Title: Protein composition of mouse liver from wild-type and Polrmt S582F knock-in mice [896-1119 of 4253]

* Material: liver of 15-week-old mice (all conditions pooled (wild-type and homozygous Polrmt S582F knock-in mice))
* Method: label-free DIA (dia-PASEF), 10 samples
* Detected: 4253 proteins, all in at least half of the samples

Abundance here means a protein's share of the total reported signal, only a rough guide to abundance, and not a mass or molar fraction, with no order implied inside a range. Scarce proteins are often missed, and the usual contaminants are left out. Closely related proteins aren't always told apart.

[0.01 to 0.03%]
* Acad11 (Acyl-CoA dehydrogenase family member 11)
* Acad9 (Complex I assembly factor ACAD9, mitochondrial)
* Acbd5 (Acyl-CoA-binding domain-containing protein 5)
* Acot1 (Acyl-coenzyme A thioesterase 1)
* Acp5 (Tartrate-resistant acid phosphatase type 5)
* Actr2 (Actin-related protein 2)
* Actr3 (Actin-related protein 3)
* Acy1 (Aminoacylase-1)
* Ak4 (Adenylate kinase 4, mitochondrial)
* Alyref (THO complex subunit 4)
* Amt (Aminomethyltransferase, mitochondrial)
* Anxa2 (Annexin A2)
* Ap2b1 (AP-2 complex subunit beta)
* Apoa4 (Apolipoprotein A-IV)
* Apoh (Beta-2-glycoprotein 1)
* Arpc1b (Actin-related protein 2/3 complex subunit 1B)
* Arpc4 (Actin-related protein 2/3 complex subunit 4)
* Arpc5l (Actin-related protein 2/3 complex subunit 5-like protein)
* Atp2a2 (Sarcoplasmic/endoplasmic reticulum calcium ATPase 2)
* Atp5mk (ATP synthase F(0) complex subunit k, mitochondrial)
* Atp6v1b2 (V-type proton ATPase subunit B, brain isoform)
* Atxn2l (Ataxin-2-like protein)
* Bub3 (Mitotic checkpoint protein BUB3)
* C8a (Complement component C8 alpha chain)
* Cand1 (Cullin-associated NEDD8-dissociated protein 1)
* Caprin1 (Caprin-1)
* Capza1 (F-actin-capping protein subunit alpha-1)
* Cars1 (Cysteine--tRNA ligase, cytoplasmic)
* Cbx3 (Chromobox protein homolog 3)
* Cdc42 (Cell division control protein 42 homolog)
* Cdo1 (Cysteine dioxygenase type 1)
* Ces1c (Carboxylesterase 1C)
* Ces1e (Carboxylesterase 1E)
* Clic1 (Chloride intracellular channel protein 1)
* Cltb (Clathrin light chain B)
* Clu (Clusterin)
* Cluh (Clustered mitochondria protein homolog)
* Clybl (Citramalyl-CoA lyase, mitochondrial)
* Coa6 (Cytochrome c oxidase assembly factor 6 homolog)
* Cope (Coatomer subunit epsilon)
* Copg1 (Coatomer subunit gamma-1)
* Coq8a (Atypical kinase COQ8A, mitochondrial)
* Cpne3 (Copine-3)
* Crot (Peroxisomal carnitine O-octanoyltransferase)
* Cryl1 (Lambda-crystallin homolog)
* Cryzl2 (Quinone oxidoreductase-like protein 2)
* Csde1 (Cold shock domain-containing protein E1)
* Ctnna1 (Catenin alpha-1)
* Ctnnd1 (Catenin delta-1)
* Ctsc (Dipeptidyl peptidase 1)
* Cttn (Src substrate cortactin)
* Cyp2c23 (Cytochrome P450 2C44)
* Cyp2c37 (Cytochrome P450 2C37)
* Cyp2c54 (Cytochrome P450 2C54)
* Cyp2j5 (Cytochrome P450 2J5)
* Cyp4v2 (Cytochrome P450 4V2)
* Cyp7b1 (Cytochrome P450 7B1)
* Ddx1 (ATP-dependent RNA helicase DDX1)
* Dek (Protein DEK)
* Dera (Deoxyribose-phosphate aldolase)
* Dnaja2 (DnaJ homolog subfamily A member 2)
* Dnajb11 (DnaJ homolog subfamily B member 11)
* Drg1 (Developmentally-regulated GTP-binding protein 1)
* Dsg2 (Desmoglein-2)
* Dtx3l (E3 ubiquitin-protein ligase DTX3L)
* Egfr (Epidermal growth factor receptor)
* Ehd3 (EH domain-containing protein 3)
* Eif3a (Eukaryotic translation initiation factor 3 subunit A)
* Eif3b (Eukaryotic translation initiation factor 3 subunit B)
* Eif3c (Eukaryotic translation initiation factor 3 subunit C)
* Eif3d (Eukaryotic translation initiation factor 3 subunit D)
* Eif3i (Eukaryotic translation initiation factor 3 subunit I)
* Eif4e (Eukaryotic translation initiation factor 4E)
* Eif4h (Eukaryotic translation initiation factor 4H)
* Entpd5 (Ectonucleoside triphosphate diphosphohydrolase 5)
* Eppk1 (Epiplakin)
* Erap1 (Endoplasmic reticulum aminopeptidase 1)
* Erc1 (ELKS/Rab6-interacting/CAST family member 1)
* F2 (Prothrombin)
* Fahd1 (Oxaloacetate tautomerase FAHD1, mitochondrial)
* FAM120A (Constitutive coactivator of PPAR-gamma-like protein 1)
* Fam136a (Protein FAM136A)
* Farsa (Phenylalanine--tRNA ligase alpha subunit)
* Fcsk (L-fucose kinase)
* Fech (Ferrochelatase, mitochondrial)
* Fetub (Fetuin-B)
* Gaa (Lysosomal alpha-glucosidase)
* Galt (Galactose-1-phosphate uridylyltransferase)
* Gas2 (Growth arrest-specific protein 2)
* Gck (Hexokinase-4)
* Gfus (GDP-L-fucose synthase)
* Gk (Glycerol kinase)
* Glod4 (Glyoxalase domain-containing protein 4)
* Glyctk (Glycerate kinase)
* Gmppb (Mannose-1-phosphate guanylyltransferase catalytic subunit beta)
* Gnb2 (Guanine nucleotide-binding protein G(I)/G(S)/G(T) subunit beta-2)
* Gphn (Gephyrin)
* Gsn (Gelsolin)
* Gspt1 (Eukaryotic peptide chain release factor GTP-binding subunit ERF3A)
* Gstm3 (Glutathione S-transferase Mu 3)
* H2-K1 (H-2 class I histocompatibility antigen, K-B alpha chain)
* H2-Q10 (H-2 class I histocompatibility antigen, Q10 alpha chain)
* Hdhd3 (Haloacid dehalogenase-like hydrolase domain-containing protein 3)
* Hsd17b11 (Estradiol 17-beta-dehydrogenase 11)
* Hsd17b12 (Very-long-chain 3-oxoacyl-CoA reductase)
* Hsd17b2 (Estradiol 17-beta-dehydrogenase 2)
* Hsd3b3 (3 beta-hydroxysteroid dehydrogenase/Delta 5-->4-isomerase type 3)
* Hspa1b (Heat shock 70 kDa protein 1B)
* Hspa2 (Heat shock-related 70 kDa protein 2)
* Ighg1 (Ig gamma-1 chain C region secreted form)
* Ighg2b (Immunoglobulin heavy constant gamma 2B)
* Igkc (Immunoglobulin kappa constant)
* Impa1 (Inositol monophosphatase 1)
* Isoc1 (Isochorismatase domain-containing protein 1)
* Itih2 (Inter-alpha-trypsin inhibitor heavy chain H2)
* Itih4 (Inter alpha-trypsin inhibitor, heavy chain 4)
* Jchain (Immunoglobulin J chain)
* Letm1 (Mitochondrial proton/calcium exchanger protein)
* Lgmn (Legumain)
* Lipa (Lysosomal acid lipase/cholesteryl ester hydrolase)
* Lyplal1 (Lysophospholipase-like protein 1)
* Man2a1 (Alpha-mannosidase 2)
* Map4 (Microtubule-associated protein 4)
* Mars1 (Methionine--tRNA ligase, cytoplasmic)
* Mbl2 (Mannose-binding protein C)
* Mecr (Enoyl-[acyl-carrier-protein] reductase, mitochondrial)
* Mix23 (Protein MIX23)
* Mpc2 (Mitochondrial pyruvate carrier 2)
* Myh14 (Myosin-14)
* Napa (Alpha-soluble NSF attachment protein)
* Nat8f2 (N-acetyltransferase family 8 member 2)
* Naxe (NAD(P)H-hydrate epimerase)
* Ndufa12 (NADH dehydrogenase [ubiquinone] 1 alpha subcomplex subunit 12)
* Ndufb1 (NADH dehydrogenase [ubiquinone] 1 beta subcomplex subunit 1)
* Ndufb4 (NADH dehydrogenase [ubiquinone] 1 beta subcomplex subunit 4)
* Ndufs2 (NADH dehydrogenase [ubiquinone] iron-sulfur protein 2, mitochondrial)
* Ndufs4 (NADH dehydrogenase [ubiquinone] iron-sulfur protein 4, mitochondrial)
* Ndufv3 (NADH dehydrogenase [ubiquinone] flavoprotein 3, mitochondrial)
* Nono (Non-POU domain-containing octamer-binding protein)
* Nt5c (5'(3')-deoxyribonucleotidase, cytosolic type)
* Nudt2 (Bis(5'-nucleosyl)-tetraphosphatase [asymmetrical])
* Otub1 (Ubiquitin thioesterase OTUB1)
* Papss2 (Bifunctional 3'-phosphoadenosine 5'-phosphosulfate synthase 2)
* Pdlim1 (PDZ and LIM domain protein 1)
* Pitpna (Phosphatidylinositol transfer protein alpha isoform)
* Pm20d1 (N-fatty-acyl-amino acid synthase/hydrolase PM20D1)
* Pmm2 (Phosphomannomutase 2)
* Pmpcb (Mitochondrial-processing peptidase subunit beta)
* Ppa2 (Inorganic pyrophosphatase 2, mitochondrial)
* Ppp2r1a (Serine/threonine-protein phosphatase 2A 65 kDa regulatory subunit A alpha isoform)
* Prpf19 (Pre-mRNA-processing factor 19)
* Psmb1 (Proteasome subunit beta type-1)
* Psmb2 (Proteasome subunit beta type-2)
* Psmb3 (Proteasome subunit beta type-3)
* Psmb5 (Proteasome subunit beta type-5)
* Psmc2 (26S proteasome regulatory subunit 7)
* Psmc5 (26S proteasome regulatory subunit 8)
* Psmd11 (26S proteasome non-ATPase regulatory subunit 11)
* Psmd12 (26S proteasome non-ATPase regulatory subunit 12)
* Psmd13 (26S proteasome non-ATPase regulatory subunit 13)
* Psmd2 (26S proteasome non-ATPase regulatory subunit 2)
* Psmd6 (26S proteasome non-ATPase regulatory subunit 6)
* Ptgr3 (Prostaglandin reductase-3)
* Ptrh2 (Peptidyl-tRNA hydrolase 2, mitochondrial)
* Pura (Transcriptional activator protein Pur-alpha)
* Pycr3 (Pyrroline-5-carboxylate reductase 3)
* Q9D9H8 (Mitochondrial protein C2orf69 homolog)
* Rab10 (Ras-related protein Rab-10)
* Rab18 (Ras-related protein Rab-18)
* Rab7a (Ras-related protein Rab-7a)
* Ranbp1 (Ran-specific GTPase-activating protein)
* Rars1 (Arginine--tRNA ligase, cytoplasmic)
* Rbbp7 (Histone-binding protein RBBP7)
* Rin3 (Ras and Rab interactor 3)
* Rmdn1 (Regulator of microtubule dynamics protein 1)
* Rpe (Ribulose-phosphate 3-epimerase)
* Rpl18a (Large ribosomal subunit protein eL20)
* Rpl36 (Large ribosomal subunit protein eL36)
* Rpl9 (Large ribosomal subunit protein uL6)
* RTRAF (RNA transcription, translation and transport factor protein)
* S100a13 (Protein S100-A13)
* Sar1b (Small COPII coat GTPase SAR1B)
* Scarb2 (Lysosome membrane protein 2)
* Scly (Selenocysteine lyase)
* Sec13 (Protein SEC13 homolog)
* Sephs1 (Selenide, water dikinase 1)
* Set (Protein SET)
* Sgta (Small glutamine-rich tetratricopeptide repeat-containing protein alpha)
* Skp1 (S-phase kinase-associated protein 1)
* Slc25a22 (Mitochondrial glutamate carrier 1)
* Snrpe (Small nuclear ribonucleoprotein E)
* Snrpg (Small nuclear ribonucleoprotein G)
* Snrpn/Snrpb (Small nuclear ribonucleoprotein-associated protein N)
* Sntb1 (Beta-1-syntrophin)
* Snx5 (Sorting nexin-5)
* Srp14 (Signal recognition particle 14 kDa protein)
* Srp68 (Signal recognition particle subunit SRP68)
* Ssb (Lupus La protein homolog)
* Steap4 (Metalloreductase STEAP4)
* Stoml2 (Stomatin-like protein 2, mitochondrial)
* Stt3a (Dolichyl-diphosphooligosaccharide--protein glycosyltransferase subunit STT3A)
* Svil (Supervillin)
* Tfam (Transcription factor A, mitochondrial)
* Thnsl2 (Threonine synthase-like 2)
* Thrsp (Thyroid hormone-inducible hepatic protein)
* Timm10 (Mitochondrial import inner membrane translocase subunit Tim10)
* Tmco1 (Calcium load-activated calcium channel)
* Tmpo (Lamina-associated polypeptide 2, isoforms alpha/zeta)
* Tpd52l2 (Tumor protein D54)
* Ube2d3 (Ubiquitin-conjugating enzyme E2 D3)
* Ube2l3 (Ubiquitin-conjugating enzyme E2 L3)
* Ube2n (Ubiquitin-conjugating enzyme E2 N)
* Uchl3 (Ubiquitin carboxyl-terminal hydrolase isozyme L3)
* Uqcr10 (Cytochrome b-c1 complex subunit 9)
* Uso1 (General vesicular transport factor p115)
* Usp5 (Ubiquitin carboxyl-terminal hydrolase 5)
* Vat1 (Synaptic vesicle membrane protein VAT-1 homolog)
* Vps35 (Vacuolar protein sorting-associated protein 35)
* Vwa5a (von Willebrand factor A domain-containing protein 5A)
* Vwa8 (von Willebrand factor A domain-containing protein 8)
* Vwf (von Willebrand factor)
* Xdh (Xanthine dehydrogenase/oxidase)
* Ywhaq (14-3-3 protein theta)
* Znf706 (Zinc finger protein 706)